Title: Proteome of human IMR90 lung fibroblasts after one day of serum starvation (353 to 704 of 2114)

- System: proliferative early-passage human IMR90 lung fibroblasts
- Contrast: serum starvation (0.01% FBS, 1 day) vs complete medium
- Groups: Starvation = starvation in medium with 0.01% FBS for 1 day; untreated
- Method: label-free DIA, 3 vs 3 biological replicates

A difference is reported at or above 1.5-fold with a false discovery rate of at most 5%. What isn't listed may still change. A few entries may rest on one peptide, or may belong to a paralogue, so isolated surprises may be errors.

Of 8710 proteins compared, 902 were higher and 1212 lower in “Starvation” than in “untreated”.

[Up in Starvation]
TM6SF1 [Q9BZW5]: 2.8×, 3/3 agree; CPQ [Q9Y646]: 2.8×, 3/3 agree; NOVA1 [P51513]: 2.8×, 3/3 agree; GAA [P10253]: 2.7×, 3/3 agree; IFI35 [P80217]: 2.7×, 3/3 agree; C1R [P00736]: 2.7×, 3/3 agree; PYCR1 [P32322]: 2.7×, 3/3 agree; LHPP [Q9H008]: 2.7×, 3/3 agree; TMEM268 [Q5VZI3]: 2.7×, 3/3 agree; SYT1 [P21579]: 2.7×, 3/3 agree; SGCD [Q92629]: 2.7×, 3/3 agree; NUDT14 [O95848]: 2.7×, 3/3 agree; BIN1 [O00499]: 2.7×, 3/3 agree; MOCOS [Q96EN8]: 2.7×, 3/3 agree; C1RL [Q9NZP8]: 2.7×, 3/3 agree; GCLC [P48506]: 2.7×, 3/3 agree; DDR2 [Q16832]: 2.7×, 3/3 agree; KLC4 [Q9NSK0]: 2.7×, 3/3 agree; CYGB [Q8WWM9]: 2.7×, 3/3 agree; HSD17B7 [P56937]: 2.6×, 3/3 agree; ACOX2 [Q99424]: 2.6×, 3/3 agree; MTHFR [P42898]: 2.6×, 3/3 agree.
SHFL [Q9NUL5]: 2.6×, 3/3 agree; ACLY [P53396]: 2.6×, 3/3 agree; ASS1 [P00966]: 2.6×, 3/3 agree; NCOA7 [Q8NI08]: 2.6×, 3/3 agree; CCPG1 [Q9ULG6]: 2.6×, 3/3 agree; ME1 [P48163]: 2.6×, 3/3 agree; SERPINE2 [P07093]: 2.5×, 3/3 agree; ARHGEF6 [Q15052]: 2.5×, 3/3 agree; RHOJ [Q9H4E5]: 2.5×, 3/3 agree; ACACA [Q13085]: 2.5×, 3/3 agree; SV2A [Q7L0J3]: 2.5×, 3/3 agree; APOBEC3F [Q8IUX4]: 2.5×, 3/3 agree; PDGFRA [P16234]: 2.5×, 3/3 agree; TRIM47 [Q96LD4]: 2.5×, 3/3 agree; BNIP3L [O60238]: 2.5×, 3/3 agree; NUDT18 [Q6ZVK8]: 2.5×, 3/3 agree; PGPEP1 [Q9NXJ5]: 2.5×, 3/3 agree; NSDHL [Q15738]: 2.5×, 3/3 agree; HOMEZ [Q8IX15]: 2.5×, 2/2 agree; TENM4 [Q6N022]: 2.5×, 3/3 agree; RIT1 [Q92963]: 2.5×, 3/3 agree; TMEM135 [Q86UB9]: 2.5×, 3/3 agree.
LMCD1 [Q9NZU5]: 2.5×, 3/3 agree; DHCR24 [Q15392]: 2.5×, 3/3 agree; PLEKHO2 [Q8TD55]: 2.5×, 3/3 agree; CASTOR1 [Q8WTX7]: 2.5×, 3/3 agree; BST1 [Q10588]: 2.5×, 3/3 agree; LAMA5 [O15230]: 2.5×, 3/3 agree; SLC25A1 [P53007]: 2.5×, 3/3 agree; PCMTD1 [Q96MG8]: 2.4×, 3/3 agree; IDUA [P35475]: 2.4×, 3/3 agree; LSAMP [Q13449]: 2.4×, 3/3 agree; CARD16 [Q5EG05]: 2.4×, 3/3 agree; TBXAS1 [P24557]: 2.4×, 3/3 agree; S100A6 [P06703]: 2.4×, 3/3 agree; CLDN1 [O95832]: 2.4×, 3/3 agree; CYRIA [Q9H0Q0]: 2.4×, 3/3 agree; NDRG1 [Q92597]: 2.4×, 3/3 agree; MTHFD2 [P13995]: 2.4×, 3/3 agree; CASP1 [P29466]: 2.4×, 3/3 agree; ABHD4 [Q8TB40]: 2.4×, 3/3 agree; EFEMP1 [Q12805]: 2.4×, 3/3 agree; KCNAB2 [Q13303]: 2.4×, 3/3 agree; CEMIP [Q8WUJ3]: 2.4×, 3/3 agree.
DPYSL2 [Q16555]: 2.4×, 3/3 agree; ABCD1 [P33897]: 2.4×, 3/3 agree; GAB1 [Q13480]: 2.4×, 3/3 agree; MGARP [Q8TDB4]: 2.4×, 3/3 agree; SLC15A3 [Q8IY34]: 2.4×, 3/3 agree; LTBP2 [Q14767]: 2.4×, 3/3 agree; FTH1 [P02794]: 2.4×, 3/3 agree; GSTZ1 [O43708]: 2.3×, 3/3 agree; FN3K [Q9H479]: 2.3×, 3/3 agree; SYNPO2 [Q9UMS6]: 2.3×, 3/3 agree; LRRC17 [Q8N6Y2]: 2.3×, 3/3 agree; PAMR1 [Q6UXH9]: 2.3×, 3/3 agree; BASP1 [P80723]: 2.3×, 3/3 agree; WBP2 [Q969T9]: 2.3×, 3/3 agree; SPAG6 [O75602]: 2.3×, 2/2 agree; GLRX [P35754]: 2.3×, 3/3 agree; BBS2 [Q9BXC9]: 2.3×, 3/3 agree; EPHX1 [P07099]: 2.3×, 3/3 agree; MACROD1 [Q9BQ69]: 2.3×, 3/3 agree; SLC9A9 [Q8IVB4]: 2.3×, 3/3 agree; SLFN5 [Q08AF3]: 2.3×, 3/3 agree; METTL7A: 2.3×, 3/3 agree.
SLC66A3 [Q8N755]: 2.3×, 3/3 agree; NPEPL1 [Q8NDH3]: 2.3×, 3/3 agree; ARRDC3 [Q96B67]: 2.3×, 3/3 agree; C8orf82 [Q6P1X6]: 2.3×, 3/3 agree; PLCD3 [Q8N3E9]: 2.3×, 3/3 agree; PBXIP1 [Q96AQ6]: 2.3×, 3/3 agree; UCHL1 [P09936]: 2.3×, 3/3 agree; SIPA1L2 [Q9P2F8]: 2.3×, 3/3 agree; OCLN [Q16625]: 2.3×, 3/3 agree; BACH1 [O14867]: 2.3×, 3/3 agree; ARF3 [P61204]: 2.2×, 3/3 agree; TST [Q16762]: 2.2×, 3/3 agree; FADS1 [O60427]: 2.2×, 3/3 agree; STX1B [P61266]: 2.2×, 3/3 agree; RECK [O95980]: 2.2×, 3/3 agree; PRKG1 [Q13976]: 2.2×, 3/3 agree; JMY [Q8N9B5]: 2.2×, 3/3 agree; NLRX1 [Q86UT6]: 2.2×, 3/3 agree; CRMP1 [Q14194]: 2.2×, 3/3 agree; DYSF [O75923]: 2.2×, 3/3 agree; BLTP3A [Q6BDS2]: 2.2×, 3/3 agree; TRIM16 [O95361]: 2.2×, 3/3 agree.
FBXL8 [Q96CD0]: 2.2×, 3/3 agree; ITPKA [P23677]: 2.2×, 3/3 agree; DYRK1B [Q9Y463]: 2.2×, 3/3 agree; SLC50A1 [Q9BRV3]: 2.2×, 3/3 agree; GNA13 [Q14344]: 2.2×, 3/3 agree; PTPN13 [Q12923]: 2.2×, 3/3 agree; UBXN2B [Q14CS0]: 2.2×, 3/3 agree; TIMP3 [P35625]: 2.2×, 3/3 agree; AJUBA [Q96IF1]: 2.2×, 3/3 agree; WWP1 [Q9H0M0]: 2.2×, 2/2 agree; RRAGB [Q5VZM2]: 2.2×, 3/3 agree; SLC7A14 [Q8TBB6]: 2.2×, 3/3 agree; ACSF2 [Q96CM8]: 2.2×, 3/3 agree; NATD1 [Q8N6N6]: 2.2×, 3/3 agree; MMP2 [P08253]: 2.2×, 3/3 agree; STARD5 [Q9NSY2]: 2.2×, 3/3 agree; DOCK6 [Q96HP0]: 2.2×, 3/3 agree; LUM [P51884]: 2.1×, 3/3 agree; AASS [Q9UDR5]: 2.1×, 3/3 agree; GARS1 [P41250]: 2.1×, 3/3 agree; ITPR2 [Q14571]: 2.1×, 3/3 agree; PRNP: 2.1×, 3/3 agree.
CMBL [Q96DG6]: 2.1×, 3/3 agree; UBE2D2 [P62837]: 2.1×, 3/3 agree; ICAM1 [P05362]: 2.1×, 3/3 agree; TXNRD3 [Q86VQ6]: 2.1×, 3/3 agree.

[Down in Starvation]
SMTN [P53814]: 4×, 3/3 agree; MCM3 [P25205]: 4×, 3/3 agree; POLE3 [Q9NRF9]: 3.9×, 3/3 agree; KPNA2 [P52292]: 3.9×, 3/3 agree; HSPG2 [P98160]: 3.9×, 3/3 agree; BDKRB1 [P46663]: 3.9×, 3/3 agree; IRF6 [O14896]: 3.8×, 3/3 agree; RGN [Q15493]: 3.8×, 3/3 agree; SEMA7A [O75326]: 3.8×, 3/3 agree; ZDHHC12 [Q96GR4]: 3.7×, 3/3 agree; UBA52 [P62987]: 3.6×, 3/3 agree; SOCS2 [O14508]: 3.6×, 2/2 agree; PODXL [O00592]: 3.6×, 3/3 agree; SHROOM3 [Q8TF72]: 3.6×, 3/3 agree; SLBP [Q14493]: 3.6×, 3/3 agree; COL10A1 [Q03692]: 3.6×, 3/3 agree; TMA7 [Q9Y2S6]: 3.6×, 3/3 agree; MTF2 [Q9Y483]: 3.6×, 3/3 agree; DNAJC15 [Q9Y5T4]: 3.6×, 3/3 agree; RTTN [Q86VV8]: 3.6×, 3/3 agree; POLD3 [Q15054]: 3.6×, 3/3 agree.
EZH2 [Q15910]: 3.5×, 3/3 agree; AMD1 [P17707]: 3.5×, 3/3 agree; ETS1 [P14921]: 3.5×, 3/3 agree; TOPBP1 [Q92547]: 3.4×, 2/2 agree; SLC29A1 [Q99808]: 3.4×, 3/3 agree; ERCC6L [Q2NKX8]: 3.3×, 3/3 agree; APOE [P02649]: 3.3×, 3/3 agree; GINS2 [Q9Y248]: 3.3×, 3/3 agree; SLC38A4 [Q969I6]: 3.3×, 2/2 agree; CENPI [Q92674]: 3.3×, 3/3 agree; NCAPD2 [Q15021]: 3.2×, 3/3 agree; DUT [P33316]: 3.2×, 3/3 agree; RASA4 [O43374]: 3.2×, 2/2 agree; SMC4 [Q9NTJ3]: 3.2×, 3/3 agree; NCAPG [Q9BPX3]: 3.2×, 3/3 agree; VRK1 [Q99986]: 3.2×, 3/3 agree; FEN1 [P39748]: 3.1×, 3/3 agree; TEAD2 [Q15562]: 3.1×, 2/2 agree; WEE1 [P30291]: 3.1×, 3/3 agree; ZFHX4 [Q86UP3]: 3.1×, 3/3 agree; GPC1 [P35052]: 3.1×, 3/3 agree.
HHIP [Q96QV1]: 3.1×, 2/2 agree; BAZ1A [Q9NRL2]: 3×, 3/3 agree; INHBA [P08476]: 3×, 3/3 agree; FOSL1 [P15407]: 3×, 3/3 agree; DSCC1 [Q9BVC3]: 3×, 3/3 agree; GPATCH11 [Q8N954]: 3×, 3/3 agree; RIF1 [Q5UIP0]: 3×, 3/3 agree; NPR3 [P17342]: 3×, 3/3 agree; RRM1 [P23921]: 3×, 3/3 agree; PLA2G7 [Q13093]: 3×, 3/3 agree; GPX1 [P07203]: 3×, 3/3 agree; SMC2 [O95347]: 2.9×, 3/3 agree; F13A1 [P00488]: 2.9×, 2/2 agree; MET [P08581]: 2.9×, 3/3 agree; NCAPH [Q15003]: 2.9×, 3/3 agree; ZWILCH [Q9H900]: 2.9×, 3/3 agree; TRHDE [Q9UKU6]: 2.9×, 3/3 agree; POLD2 [P49005]: 2.9×, 3/3 agree; CEP131 [Q9UPN4]: 2.9×, 3/3 agree; F9 [P00740]: 2.8×, 3/3 agree; RFC3 [P40938]: 2.8×, 3/3 agree.
RB1 [P06400]: 2.8×, 3/3 agree; HAUS7 [Q99871]: 2.8×, 3/3 agree; KNTC1 [P50748]: 2.8×, 3/3 agree; RFC1 [P35251]: 2.8×, 3/3 agree; DNAJC9 [Q8WXX5]: 2.8×, 3/3 agree; COX6B1 [P14854]: 2.8×, 3/3 agree; SCUBE3 [Q8IX30]: 2.8×, 3/3 agree; ASF1B [Q9NVP2]: 2.8×, 3/3 agree; ZBED1 [O96006]: 2.8×, 3/3 agree; MDC1 [Q14676]: 2.8×, 3/3 agree; ITGA6 [P23229]: 2.8×, 3/3 agree; RNASEH2A [O75792]: 2.8×, 3/3 agree; NSL1 [Q96IY1]: 2.8×, 3/3 agree; TMEM164 [Q5U3C3]: 2.7×, 3/3 agree; JPT1 [Q9UK76]: 2.7×, 3/3 agree; RFC2 [P35250]: 2.7×, 3/3 agree; SAAL1 [Q96ER3]: 2.7×, 3/3 agree; RUSC1 [Q9BVN2]: 2.7×, 2/2 agree; TNFRSF12A [Q9NP84]: 2.7×, 3/3 agree; H1-1 [Q02539]: 2.7×, 3/3 agree; POLD1 [P28340]: 2.7×, 3/3 agree.
CRIM1 [Q9NZV1]: 2.7×, 3/3 agree; DCK [P27707]: 2.7×, 3/3 agree; CSPG4 [Q6UVK1]: 2.7×, 3/3 agree; COX17 [Q14061]: 2.7×, 3/3 agree; TEX30 [Q5JUR7]: 2.7×, 3/3 agree; ZRSR2 [Q15696]: 2.7×, 3/3 agree; SLC19A1 [P41440]: 2.7×, 3/3 agree; PET100 [P0DJ07]: 2.7×, 2/2 agree; P4HA3 [Q7Z4N8]: 2.6×, 2/2 agree; TDP1 [Q9NUW8]: 2.6×, 3/3 agree; WRAP73 [Q9P2S5]: 2.6×, 3/3 agree; EML5 [Q05BV3]: 2.6×, 2/2 agree; NRIP1 [P48552]: 2.6×, 2/2 agree; XYLT1 [Q86Y38]: 2.6×, 3/3 agree; MSH6 [P52701]: 2.6×, 3/3 agree; ATRIP [Q8WXE1]: 2.6×, 2/2 agree; SLC38A5 [Q8WUX1]: 2.6×, 3/3 agree; ANO8 [Q9HCE9]: 2.6×, 3/3 agree; ULBP3 [Q9BZM4]: 2.6×, 3/3 agree; CEP78 [Q5JTW2]: 2.6×, 3/3 agree; IFFO2 [Q5TF58]: 2.6×, 2/2 agree.
HAT1 [O14929]: 2.5×, 3/3 agree; ABHD5 [Q8WTS1]: 2.5×, 3/3 agree; SUZ12 [Q15022]: 2.5×, 3/3 agree; SERPINB7 [O75635]: 2.5×, 3/3 agree; RFC4 [P35249]: 2.5×, 3/3 agree; DSN1 [Q9H410]: 2.5×, 3/3 agree; TJP2 [Q9UDY2]: 2.5×, 3/3 agree; HOXA5 [P20719]: 2.5×, 3/3 agree; RANGAP1 [P46060]: 2.5×, 3/3 agree; ZNF217 [O75362]: 2.5×, 3/3 agree; NTHL1 [P78549]: 2.5×, 2/2 agree; TSEN54 [Q7Z6J9]: 2.5×, 2/2 agree; QSOX2 [Q6ZRP7]: 2.5×, 3/3 agree; KIAA1143 [Q96AT1]: 2.5×, 3/3 agree; MT-CO2 [P00403]: 2.5×, 3/3 agree; UBR7 [Q8N806]: 2.5×, 3/3 agree; SLC43A3 [Q8NBI5]: 2.5×, 3/3 agree; SDC2 [P34741]: 2.5×, 3/3 agree; SERPINB2 [P05120]: 2.5×, 3/3 agree; RFC5 [P40937]: 2.5×, 3/3 agree; MRFAP1 [Q9Y605]: 2.5×, 3/3 agree.
GAS2L3 [Q86XJ1]: 2.5×, 3/3 agree; PINX1 [Q96BK5]: 2.5×, 3/3 agree; JADE1 [Q6IE81]: 2.5×, 2/2 agree; CD320 [Q9NPF0]: 2.5×, 3/3 agree; GPX4 [P36969]: 2.4×, 3/3 agree; DUSP10 [Q9Y6W6]: 2.4×, 3/3 agree; CTDSPL2 [Q05D32]: 2.4×, 3/3 agree; DCTPP1 [Q9H773]: 2.4×, 3/3 agree; ITGA4 [P13612]: 2.4×, 3/3 agree; POLR1G [O15446]: 2.4×, 3/3 agree.

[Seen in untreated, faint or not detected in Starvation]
ELN [P15502]: 3/3 replicates; NRIP3 [Q9NQ35]: 3/3 replicates; OIP5 [O43482]: 3/3 replicates; FANCB [Q8NB91]: 3/3 replicates; SKIL [P12757]: 3/3 replicates; CEP57L1 [Q8IYX8]: 3/3 replicates; RAD54B [Q9Y620]: 3/3 replicates; DOT1L [Q8TEK3]: 3/3 replicates; RTEL1 [Q9NZ71]: 3/3 replicates; USP37 [Q86T82]: 3/3 replicates; TMEM202 [A6NGA9]: 3/3 replicates; DONSON [Q9NYP3]: 3/3 replicates; CEP152 [O94986]: 3/3 replicates; PRELID3B [Q9Y3B1]: 3/3 replicates; PKN3 [Q6P5Z2]: 3/3 replicates; GPANK1 [O95872]: 3/3 replicates; ADAMTSL1 [Q8N6G6]: 3/3 replicates; GADD45B [O75293]: 3/3 replicates.
KIF18B [Q86Y91]: 3/3 replicates; CENPP [Q6IPU0]: 3/3 replicates; E2F7 [Q96AV8]: 3/3 replicates; RAD51B [O15315]: 3/3 replicates; MMP9 [P14780]: 3/3 replicates; CIB1 [Q99828]: 3/3 replicates; POLQ [O75417]: 3/3 replicates; BARD1 [Q99728]: 3/3 replicates; CETN3 [O15182]: 3/3 replicates; JRKL [Q9Y4A0]: 3/3 replicates; RNF138 [Q8WVD3]: 3/3 replicates; MIER3 [Q7Z3K6]: 3/3 replicates; ZBTB14 [O43829]: 3/3 replicates; SPIN4 [Q56A73]: 3/3 replicates; RECQL4 [O94761]: 3/3 replicates; GALNT15 [Q8N3T1]: 3/3 replicates; ANKRD12 [Q6UB98]: 3/3 replicates; RTL10 [Q7L3V2]: 3/3 replicates.
MTFR2 [Q6P444]: 3/3 replicates; PDE7A [Q13946]: 3/3 replicates; SNAPC2 [Q13487]: 3/3 replicates; DDX11 [Q96FC9]: 3/3 replicates; SCNM1 [Q9BWG6]: 3/3 replicates; GABBR2 [O75899]: 3/3 replicates; TNFAIP8L1 [Q8WVP5]: 3/3 replicates; SNCAIP [Q9Y6H5]: 3/3 replicates; RMI2 [Q96E14]: 3/3 replicates; CCDC18 [Q5T9S5]: 3/3 replicates; BRCA1 [P38398]: 3/3 replicates; JRK [O75564]: 3/3 replicates; ARHGAP19 [Q14CB8]: 3/3 replicates; ING2 [Q9H160]: 3/3 replicates; MPLKIP [Q8TAP9]: 3/3 replicates; HDAC9 [Q9UKV0]: 3/3 replicates; ESRRA [P11474]: 3/3 replicates; AFAP1L1 [Q8TED9]: 3/3 replicates.
ATG4D [Q86TL0]: 3/3 replicates; HAPSTR1 [Q14CZ0]: 3/3 replicates; MECOM [Q03112]: 3/3 replicates; ELF4 [Q99607]: 3/3 replicates; TRPC4 [Q9UBN4]: 3/3 replicates; TMEM106C [Q9BVX2]: 3/3 replicates; ARHGEF26 [Q96DR7]: 3/3 replicates; CEP72 [Q9P209]: 3/3 replicates; PLEK2 [Q9NYT0]: 3/3 replicates; PTTG1 [O95997]: 3/3 replicates; SATB2 [Q9UPW6]: 3/3 replicates; EPHB1 [P54762]: 3/3 replicates; CASP8AP2 [Q9UKL3]: 3/3 replicates; LY6K [Q17RY6]: 3/3 replicates; DCC [P43146]: 3/3 replicates; TCF19 [Q9Y242]: 3/3 replicates; C1orf159 [Q96HA4]: 3/3 replicates; LYPD1 [Q8N2G4]: 3/3 replicates.
TFPI2 [P48307]: 3/3 replicates; SLC29A4 [Q7RTT9]: 3/3 replicates; RPGR [Q92834]: 3/3 replicates; C9orf85 [Q96MD7]: 3/3 replicates; SYDE2 [Q5VT97]: 3/3 replicates; LARGE1 [O95461]: 3/3 replicates; C1orf74 [Q96LT6]: 3/3 replicates; XKR5 [Q6UX68]: 3/3 replicates.